# Ixodes ricinus A0A0K8RBZ1 Tubulin beta chain

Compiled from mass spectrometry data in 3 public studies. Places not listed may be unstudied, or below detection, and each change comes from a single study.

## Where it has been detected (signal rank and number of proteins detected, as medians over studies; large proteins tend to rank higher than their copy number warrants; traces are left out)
- midgut — rank 12 of 940 (2 studies, 10 to 14)
- hemocytes — rank 60 of 220 (1 study)

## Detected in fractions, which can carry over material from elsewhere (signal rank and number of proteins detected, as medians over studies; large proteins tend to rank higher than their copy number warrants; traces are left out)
- hemolymph plasma, blood plasma — rank 77 of 310 (1 study)

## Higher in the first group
- fully fed vs unfed — midgut of Ixodes ricinus nymphs — 2.1× (n=3)

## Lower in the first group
- 4 days after detachment vs unfed — midgut of adult female Ixodes ricinus ticks — 1.6× (n=3)
- 6 days after detachment vs unfed — midgut of adult female Ixodes ricinus ticks — 2.2× (n=3)